UPF0587 protein C1orf123 (C1orf123) in Homo sapiens [CA123_HUMAN]

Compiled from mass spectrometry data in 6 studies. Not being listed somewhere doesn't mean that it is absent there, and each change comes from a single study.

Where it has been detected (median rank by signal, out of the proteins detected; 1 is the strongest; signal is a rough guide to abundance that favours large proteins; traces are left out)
- NALM-6 cells  no. 1900 of 8100 (1 study)
- HGEK-16 gingival keratinocytes (Homo sapiens with Aggregatibacter aphrophilus)  no. 1400 of 3300 (1 study)
- HGEK-16 gingival keratinocytes (Homo sapiens with Aggregatibacter aphrophilus with Aggregatibacter actinomycetemcomitans)  no. 1500 of 3300 (1 study)
- HGEK-16 gingival keratinocytes  no. 1500 of 3100 (1 study)
- brain microvascular endothelial cells  no. 1800 of 4400 (2 studies, 1700 to 1900)
- HGEK-16 gingival keratinocytes (Homo sapiens with Aggregatibacter actinomycetemcomitans)  no. 1600 of 3300 (1 study)
- ReN-derived astrocytes  no. 1400 of 2300 (1 study)
- iris  no. 1700 of 2800 (1 study)